== acaa-2 – ACetyl-CoA Acyltransferase 2 homolog, Caenorhabditis elegans ==

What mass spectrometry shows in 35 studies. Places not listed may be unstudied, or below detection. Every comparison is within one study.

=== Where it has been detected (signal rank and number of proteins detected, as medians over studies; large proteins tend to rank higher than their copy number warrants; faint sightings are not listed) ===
dauer larva: #92 of 3100 (1 study)
intestine: #120 of 2100 (1 study)
whole animal: #180 of 4300 (5 studies, 54 to 360)
whole organism: #190 of 3800 (7 studies, 91 to 320)
larva: #210 of 3300 (1 study)
young adult: #210 of 3000 (4 studies, 140 to 240)
whole body (Caenorhabditis elegans with Salmonella enterica): #71 of 320 (1 study)
whole body: #180 of 1800 (9 studies, middle half 120 to 340)
L4 larva: #240 of 1700 (1 study)
adult worm: #310 of 2100 (1 study)
gonad: #390 of 2500 (1 study)
embryo: #400 of 1900 (1 study)
germline: #270 of 720 (1 study)
whole worm: #390 of 1400 (1 study)

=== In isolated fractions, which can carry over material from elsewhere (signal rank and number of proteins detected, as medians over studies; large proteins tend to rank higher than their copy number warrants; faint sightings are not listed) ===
whole-animal lysate, soluble fraction: #72 of 4000 (1 study)
whole animal, insoluble fraction: #150 of 3900 (1 study)
whole-animal lysate, insoluble fraction: #140 of 2700 (1 study)
larva, soluble fraction: #120 of 790 (1 study)
whole animal, polysomes: #490 of 2900 (1 study)

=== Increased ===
single whole adult Caenorhabditis elegans worms | adult day 5 vs adult day 1 | 1.5-fold (n=11)
whole adult C. elegans worms | daf-2(e1370) vs wild type, both at day 15 of adulthood | 1.6-fold (n=4)

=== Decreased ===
single whole adult Caenorhabditis elegans worms | adult day 10 vs adult day 5 | 1.5-fold (n=10)
whole daf-2(e1370) mutant Caenorhabditis elegans larvae | L3 larvae (exiting dauer) vs dauer larvae | 1.8-fold (n=3)
insoluble protein aggregates from Caenorhabditis elegans | day 6 vs day 0, wild type | 1.9-fold (n=3)
whole adult C. elegans worms | day 15 vs day 1 of adulthood, wild type | 1.9-fold (n=4)

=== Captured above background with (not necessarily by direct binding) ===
immunoprecipitates from wild-type Caenorhabditis elegans at day 5 of adulthood | anti-Lys48-linked polyubiquitin IP vs anti-FLAG control IP | 3.5-fold (n=3)
TurboID proximity-labelling pull-downs from adult Caenorhabditis elegans | TurboID::NPP-14 pull-down vs TurboID::PIE-1 3'UTR control | 4.7-fold (n=3)

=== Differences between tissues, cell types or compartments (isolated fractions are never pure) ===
Caenorhabditis elegans | gonad vs intestine, single-worm tissue | 5.4-fold lower (n=6)
Caenorhabditis elegans | gonad vs intestine, tissue pooled from five worms | 6-fold lower (n=4)
Caenorhabditis elegans | gonad vs intestine | 9-fold lower (n=3)